# SNAP25 Synaptosomal-associated protein 25 in Homo sapiens

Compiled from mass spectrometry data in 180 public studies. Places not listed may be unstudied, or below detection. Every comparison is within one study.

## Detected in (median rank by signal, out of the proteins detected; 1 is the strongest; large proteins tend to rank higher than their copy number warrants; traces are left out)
- temporal cortex [rank 38 of 4800 (2 studies, 29 to 47)]
- premotor cortex [rank 66 of 3700 (1 study)]
- cerebral cortex [rank 98 of 4600 (6 studies, 48 to 850)]
- hippocampus [rank 100 of 4100 (4 studies, 41 to 420)]
- sensorimotor cortex [rank 110 of 3200 (1 study)]
- middle temporal gyrus [rank 120 of 3200 (1 study)]
- prefrontal cortex [rank 85 of 1600 (3 studies, 48 to 560)]
- substantia nigra [rank 130 of 3200 (4 studies, 87 to 180)]
- brain [rank 170 of 4300 (6 studies, 20 to 830)]
- motor cortex [rank 140 of 3000 (1 study)]
- white matter [rank 120 of 2000 (6 studies, 86 to 480)]
- temporal lobe [rank 190 of 3800 (1 study)]
- frontal cortex [rank 200 of 3500 (6 studies, 110 to 330)]
- Purkinje cells [rank 210 of 3400 (1 study)]
- brain parenchyma [rank 86 of 570 (1 study)]
- brainstem [rank 240 of 4000 (1 study)]
- cerebellum [rank 240 of 3700 (5 studies, 41 to 410)]
- occipital cortex [rank 280 of 3800 (1 study)]
- olfactory bulb [rank 280 of 3000 (2 studies, 260 to 300)]
- spinal cord [rank 150 of 820 (1 study)]
- entorhinal cortex [rank 410 of 4800 (1 study)]
- dentate gyrus [rank 430 of 4900 (1 study)]
- CA1 region of hippocampus [rank 460 of 5300 (1 study)]
- parietal cortex [rank 400 of 3700 (1 study)]
- COR-L24 cells [rank 650 of 8500 (1 study)]
- high-grade glioma [rank 460 of 3500 (2 studies)]
- perirhinal cortex [rank 560 of 4900 (1 study)]
- dorsolateral prefrontal cortex [rank 430 of 2800 (1 study)]
- glioblastoma [rank 460 of 2300 (3 studies, 120 to 810)]
- medulloblastoma tumor [rank 900 of 8300 (1 study)]
- subplate [rank 290 of 830 (1 study)]
- glioblastoma tumor [rank 580 of 3100 (1 study)]
- iPSC-derived dopaminergic neurons [rank 980 of 8800 (1 study)]
- brain capillary [rank 210 of 390 (1 study)]
- cerebral arteries [rank 220 of 430 (1 study)]
- CHME3 cells [rank 660 of 3800 (1 study)]
- neural retina [rank 340 of 810 (1 study)]
- iPSC-derived midbrain dopaminergic neurons [rank 1000 of 6800 (2 studies, 490 to 1500)]
- pheochromocytoma cells [rank 740 of 3600 (1 study)]
- meninges [rank 610 of 2400 (1 study)]
- retina [rank 800 of 4100 (2 studies, 570 to 1000)]
- induced neurons [rank 970 of 5900 (5 studies, 650 to 2200)]
- medulloblastoma [rank 1100 of 7700 (2 studies, 880 to 1300)]
- cortical neurons [rank 610 of 2200 (1 study)]
- cortical organoids [rank 970 of 4900 (3 studies, 770 to 1200)]
- NBL-S cells [rank 890 of 3900 (1 study)]
- medulla oblongata [rank 800 of 2900 (1 study)]
- iPSC-derived cortical neurons [rank 1100 of 4600 (1 study)]
- cerebellar white matter [rank 490 of 890 (1 study)]
- differentiated SH-SY5Y cells [rank 650 of 1300 (1 study)]
- dorsal subventricular zone [rank 520 of 770 (1 study)]
- striatum [rank 540 of 840 (1 study)]
- Merkel cell carcinoma xenograft tumor (Homo sapiens with Mus musculus) [rank 1900 of 11000 (1 study)]
- iPSC-derived neural cells [rank 1800 of 8300 (1 study)]
- amygdala [rank 850 of 1700 (1 study)]
- iPSC-derived neurons [rank 1800 of 7500 (4 studies, 1000 to 5400)]
- pancreatic neuroendocrine neoplasm [rank 1800 of 7000 (1 study)]
- TT cells [rank 1900 of 8100 (1 study)]
- SK-N-BE(2) cells (Homo sapiens with Human alphaherpesvirus 3) [rank 1600 of 5600 (1 study)]
- midbrain organoids [rank 1500 of 4400 (2 studies, 1200 to 1700)]
- iPSC-derived neuronal cells [rank 1900 of 7600 (1 study)]
- cerebral organoids [rank 1800 of 6500 (6 studies, 1400 to 2600)]
- craniopharyngioma [rank 1400 of 3600 (1 study)]
- pluripotent stem cell-derived neurons [rank 1500 of 4100 (1 study)]
- IMR-32 cells [rank 1400 of 3200 (1 study)]
- paraganglioma [rank 1500 of 3500 (1 study)]
- KCNR cells [rank 2400 of 8700 (1 study)]
- SH-SY5Y cells [rank 2200 of 7100 (13 studies, middle half 1900 to 2600)]
- lung [rank 2400 of 8800 (1 study)]
- adrenal medulla [rank 1300 of 2400 (1 study)]
- cerebellar cortex [rank 1000 of 1500 (1 study)]
- pancreatic islets [rank 2100 of 5200 (2 studies, 2000 to 2100)]
- WaGa cells (Homo sapiens with Merkel cell polyomavirus) [rank 1900 of 4200 (1 study)]
- SK-N-BE(2) cells [rank 2300 of 6600 (2 studies, 1500 to 3200)]
- SK-N-BE(2)-C cells [rank 2000 of 4700 (1 study)]
- MAST109 cells [rank 2800 of 8700 (1 study)]
- stem cell-derived islets [rank 2300 of 4700 (1 study)]
- BE(2)-C cells [rank 2900 of 7400 (1 study)]
- 22Rv1 cells [rank 2300 of 4200 (2 studies, 2200 to 2400)]
- Mast97 cells [rank 3400 of 8700 (1 study)]
- frontal lobe [rank 2000 of 3000 (1 study)]
- choroid plexus organoids [rank 3000 of 6300 (1 study)]
- PeTa cells [rank 2300 of 3700 (1 study)]
- A549-ACE2 cells (Homo sapiens with Severe acute respiratory syndrome coronavirus 2) [rank 3100 of 6300 (1 study)]
- SK-N-SH cells [rank 2300 of 3300 (1 study)]
- A549-ACE2 cells [rank 3300 of 6300 (1 study)]
- NB1 cells [rank 3900 of 8300 (2 studies, 2900 to 4800)]
- neuroblastoma cells [rank 2600 of 3800 (1 study)]
- NCI-H660 cells [rank 4100 of 9500 (1 study)]
- A549 cells [rank 3800 of 7400 (7 studies, 2800 to 5500)]
- A549 cells (Homo sapiens with Simian adenovirus Y25 with Severe acute respiratory syndrome coronavirus 2) [rank 3700 of 6400 (1 study)]
- differentiated neural progenitor cells [rank 3900 of 5900 (1 study)]
- iPSC-derived cardiomyocytes [rank 5400 of 11000 (1 study)]
- A549 cells (Homo sapiens with Influenza A virus) [rank 4900 of 8800 (2 studies, 3500 to 6200)]
- breast [rank 4500 of 7300 (1 study)]
- mammary xenograft tumor (Homo sapiens with Mus musculus) [rank 5000 of 8100 (1 study)]
- cholangiocytes [rank 5000 of 7500 (1 study)]
- HT-1080 cells [rank 6100 of 8900 (1 study)]

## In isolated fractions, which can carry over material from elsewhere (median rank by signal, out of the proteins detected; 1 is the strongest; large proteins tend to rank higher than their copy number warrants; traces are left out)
- hippocampus, RIPA buffer extract [rank 15 of 4200 (1 study)]
- neuroblastoma xenograft, plasma membrane [rank 30 of 4300 (1 study)]
- cerebral cortex, synaptoneurosomes [rank 47 of 5400 (1 study)]
- white matter, extracellular vesicles [rank 45 of 3500 (1 study)]
- iPSC-derived motor neurons, synaptosomes [rank 45 of 3300 (1 study)]
- hippocampus, lysis buffer extract [rank 82 of 4300 (1 study)]
- middle frontal gyrus, membranes [rank 55 of 1700 (1 study)]
- NBL-S cells, plasma membrane [rank 100 of 4800 (1 study)]
- prefrontal cortex, extracellular vesicles [rank 49 of 820 (1 study)]
- hippocampus, extracellular vesicles [rank 51 of 870 (1 study)]
- brain, extracellular vesicles [rank 92 of 2400 (2 studies, 75 to 110)]
- cerebral cortex, synaptosomes [rank 62 of 840 (1 study)]
- prefrontal cortex, large extracellular vesicles [rank 74 of 1100 (1 study)]
- caudate nucleus, extracellular vesicles [rank 73 of 840 (1 study)]
- frontal cortex, extracellular matrix [rank 82 of 900 (1 study)]
- NB-EBC1 cells, plasma membrane [rank 200 of 5000 (1 study)]
- prefrontal cortex, small extracellular vesicles [rank 68 of 510 (1 study)]
- cerebral cortex, insoluble fraction [rank 110 of 1200 (1 study)]
- brain white matter, myelin [rank 220 of 4600 (1 study)]
- C91/PL cells, virions (Homo sapiens with Human T-lymphotropic virus 1) [rank 170 of 2100 (1 study)]
- angular gyrus, sarkosyl-insoluble fraction [rank 330 of 7500 (1 study)]
- retina, RIPA buffer extract [rank 270 of 4600 (1 study)]
- spinal cord, synaptoneurosomes [rank 300 of 5500 (1 study)]
- cingulate gyrus, sarkosyl-insoluble fraction [rank 150 of 1100 (1 study)]
- frontal cortex, sarkosyl-insoluble fraction [rank 170 of 1400 (2 studies)]
- retina, lysis buffer extract [rank 300 of 4400 (1 study)]
- brain, extracellular matrix [rank 160 of 1200 (1 study)]
- Kelly cells, plasma membrane [rank 290 of 3400 (1 study)]
- cerebral cortex, microvessels [rank 410 of 6100 (1 study)]
- NGP cells, plasma membrane [rank 430 of 5500 (1 study)]
- frontal cortex, aggregate-depleted supernatant [rank 240 of 1500 (1 study)]
- subventricular zone, extracellular matrix [rank 160 of 700 (1 study)]
- SK-N-BE(2)-C cells, plasma membrane [rank 460 of 4900 (1 study)]
- parietal cortex, extracellular matrix [rank 160 of 590 (1 study)]
- frontal cortex, high-speed pellet [rank 220 of 1100 (1 study)]
- IMR-5 cells, plasma membrane [rank 500 of 4500 (1 study)]
- angular gyrus, Sarkosyl-soluble fraction [rank 540 of 4000 (1 study)]
- substantia nigra pars compacta, neuromelanin granules [rank 300 of 1200 (1 study)]
- Brodmann area 39 cortex, sarkosyl-insoluble fraction [rank 330 of 1200 (1 study)]
- SH-SY5Y cells, mitochondria [rank 570 of 3000 (1 study)]
- SH-SY5Y cells, plasma membrane [rank 730 of 4600 (1 study)]
- NLF cells, plasma membrane [rank 1200 of 4300 (1 study)]
- A549 cells, early endosomes (Homo sapiens with Influenza A virus) [rank 1700 of 7400 (1 study)]
- A549 cells, late endosomes (Homo sapiens with Influenza A virus) [rank 1800 of 7200 (1 study)]

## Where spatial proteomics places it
- plasma membrane [HFFF2 cells, U2OS cells, A549 cells]

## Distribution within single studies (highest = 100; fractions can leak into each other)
- cortical neurons 100, neural progenitor cells 10
- COR-L24 cells 100, TT cells 31
- spinal cord 100, subplate 54, cerebellar white matter 24, dorsal subventricular zone 24, down to cerebellar cortex 14

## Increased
- human 1BR3-hTERT immortalized fibroblasts | 6 Gy irradiation (48 h) vs untreated, in PBRM1 knockout cells | 2.1x (n=2)
- human 22Rv1 prostate cancer cells expressing CRISPRi | PTGES3 CRISPRi knockdown vs control sgRNA | 1.6x (n=3)
- migrasomes purified from human 786-O renal carcinoma cells | ITM2B knockdown vs control | 1.6x (n=3)
- human A431 epidermoid carcinoma cells | gefitinib (48 h) vs untreated, both with control siRNA | 1.3x (n=3)
- human cerebral organoids derived from stem cells | day 43 vs day 0 of differentiation | 1.6x (n=4)
- human cerebral organoids derived from stem cells | day 70 vs day 0 of differentiation | 2.4x (n=4)
- human cerebral organoids derived from stem cells | day 120 vs day 0 of differentiation | 2.5x (n=4)
- cortical neurons differentiated from human induced pluripotent stem cells vs neural progenitor cells differentiated from human induced pluripotent stem cells | neurons vs neural progenitor cells | 9.8x (n=6)
- 10-week cortical organoids differentiated from human induced pluripotent stem cells vs human induced pluripotent stem cells (UCLiOO017-A-1 line) | cortical organoids (IDMA medium) vs undifferentiated iPSCs | quantified only in IDMA organoid (n=3)
- 10-week cortical organoids differentiated from human induced pluripotent stem cells vs human induced pluripotent stem cells (UCLiOO017-A-1 line) | cortical organoids (BrainPhys medium) vs undifferentiated iPSCs | quantified only in BrainPhys organoid (n=3)
- human neural stem cells differentiated in culture for 14 days vs human neural stem cells in culture | 14 days of differentiation (PBS) vs undifferentiated | 12x (n=3)
- human SH-SY5Y cells differentiated into sensory-like neurons | cAmbly vs untreated | 1.6x (n=5)
- human IMR-32 neuroblastoma cells stably transduced with shRNA lentivirus | PHLDA1 silencing vs control shRNA | 2x (n=5)
- human hiPSC-derived Ngn2-induced neurons vs human hiPSCs | Ngn2-induced neurons (18 days) vs hiPSCs | 61x (n=2)
- H9 human embryonic stem cells differentiating into induced neurons by NGN2 induction | day 6 vs day 0 of neuronal differentiation | 3x (n=2)
- H9 human embryonic stem cells differentiating into induced neurons by NGN2 induction | day 8 vs day 0 of neuronal differentiation | 4.7x (n=2)
- H9 human embryonic stem cells differentiating into induced neurons by NGN2 induction | day 10 vs day 0 of neuronal differentiation | 8x (n=2)
- H9 human embryonic stem cells differentiating into induced neurons by NGN2 induction | day 12 vs day 0 of neuronal differentiation | 11x (n=2)
- human iPSC-derived NGN2-induced glial-free excitatory neurons (igNeurons) differentiated from iPSCs | 9 days of differentiation vs undifferentiated iPSCs | 36x (n=3)
- human iPSC-derived NGN2-induced glial-free excitatory neurons (igNeurons) differentiated from iPSCs | day 21 vs day 15 of differentiation | 1.8x (n=3)
- human iPSC-derived NGN2-induced glial-free excitatory neurons (igNeurons) differentiated from iPSCs | day 40 neurons vs undifferentiated iPSCs | 240x (n=3)
- human iPSC-derived cells carrying doxycycline-inducible NGN2, cultured feeder-free | day 7 of neuronal induction vs undifferentiated iPSCs | quantified only in Day 7 neurons (n=3)
- human iPSC-derived cells carrying doxycycline-inducible NGN2, cultured feeder-free | day 14 of neuronal induction vs undifferentiated iPSCs | quantified only in Day 14 neurons (n=3)
- human KOLF2.1J iPSCs differentiated into neurons in culture | day 3 of neuronal differentiation vs undifferentiated iPSCs | 1200x (n=5)
- human KOLF2.1J iPSCs differentiated into neurons in culture | day 7 of neuronal differentiation vs undifferentiated iPSCs | 5300x (n=5)
- human KOLF2.1J iPSCs differentiated into neurons in culture | day 10 of neuronal differentiation vs undifferentiated iPSCs | 7300x (n=5)
- human KOLF2.1J iPSCs differentiated into neurons in culture | day 14 of neuronal differentiation vs undifferentiated iPSCs | 9600x (n=5); this study has 2 more such comparisons
- human NGN3-inducible iPSC-derived neurons (NGN3m line) differentiated in culture | day 5 vs day 3 of doxycycline-induced NGN3 differentiation | quantified only in Day 5 (n=3)
- human MCF-7 breast cancer cells | FGF2 (24 h) vs control | quantified only in FGF2 24 h (n=3)
- human MCF-7 breast cancer cells | FGF4 (24 h) vs control | quantified only in FGF4 24 h (n=3)
- human iPSC-derived patterned motor neurons | differentiation time point 10 vs time point 1 | 13x (n=2)
- human SH-SY5Y neuroblastoma cells | retinoic acid (7 days) vs vehicle | 1.6x (n=3)
- human SH-SY5Y neuroblastoma cells | differentiated vs undifferentiated, wild type | 4x (n=3)
- human SH-SY5Y neuroblastoma cells | retinoic acid in 10% FBS for 6 days vs undifferentiated | 3.2x (n=3)
- human SH-SY5Y neuroblastoma cells | retinoic acid in 3% FBS for 6 days vs undifferentiated | 2.4x (n=3)

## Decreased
- human 22Rv1 prostate cancer cells | PeS-9 (4 µM, 48 h) vs DMSO vehicle | 1.8x (n=3)
- cultured human cells (FamB set) | Torin plus ATR inhibitor vs Torin alone | 1.3x (n=4)
- human HEK293 wild-type cells | hypoxia (1% O2, 1 week) vs normoxia (21% O2) | quantified only in Normoxia (n=3)
- H9 human embryonic stem cells differentiating into induced neurons by NGN2 induction | day 1 vs day 0 of neuronal differentiation | 1.5x (n=2)
- H9 human embryonic stem cells differentiating into induced neurons by NGN2 induction | day 2 vs day 0 of neuronal differentiation | 1.5x (n=2)
- human H9 embryonic stem cell-derived induced neurons at day 20 of differentiation | ATG12 knockout vs wild type | 1.3x (n=4)
- human SH-SY5Y neuroblastoma cells | heterozygous USP7 knockout vs wild type, differentiated | 1.6x (n=3)
- human SH-SY5Y neuroblastoma cells | FT671 vs DMSO, undifferentiated | 2.8x (n=3)
- laser-microdissected grey matter of temporal cortex from human post-mortem brain | semantic dementia vs non-demented controls | 1.7x (n=22)
- human VCaP prostate cancer cells after 2 days in hormone-deprived medium | 1 nM R1881 for 28 h vs DMSO | 1.6x (n=3)
- human WERI-RB1 retinoblastoma cells | etoposide-resistant WERI-ETOR vs parental WERI-RB1 | 1.7x (n=5)

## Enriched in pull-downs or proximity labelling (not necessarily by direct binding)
- streptavidin pull-downs of biotinylated proteins from CD9-knockout human A549 lung epithelial cells | CD9-TurboID vs cytosolic TurboID, 30 min biotin | quantified only in CD9 uninfected 30 min (n=3)
- streptavidin pull-downs of biotinylated proteins from CD9-knockout human A549 lung epithelial cells | CD9-TurboID vs cytosolic TurboID, 60 min biotin | quantified only in CD9 uninfected 60 min (n=3)
- streptavidin pull-downs of biotinylated proteins from CD9-knockout human A549 lung epithelial cells | CD9-TurboID vs cytosolic TurboID, 240 min biotin | quantified only in CD9 uninfected 240 min (n=3)
- BirA*-FLAG bait BioID streptavidin pull-downs from human Flp-In T-REx 293 cells | Kir2.1 wild-type BioID vs transmembrane control BioID | quantified only in Kir2.1 WT (n=3)

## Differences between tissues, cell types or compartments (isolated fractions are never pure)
- Homo sapiens | artery vs adjacent parenchyma, non-demented control | 2.2x lower (n=4)
- Homo sapiens iPSC-derived cortical neurons | neurites vs somata, wild-type ZNF804A | 4.9x higher (n=5)
- Homo sapiens | islets vs exocrine tissue, non-pregnant | 9.1x higher (n=6)
- Homo sapiens | PC3 vs 22RV1 cells, both vehicle controls in full medium | quantified only in 22RV1 control (n=2)
- formalin-fixed paraffin-embedded mid-gestation human fetal brain tissue (14-16 gestational weeks) | spinal cord vs cerebral cortex | 5.3x higher (n=6)
- laser-microdissected formalin-fixed post-mortem human brain tissue | white matter vs cortex in control brain | 1.8x lower (n=3)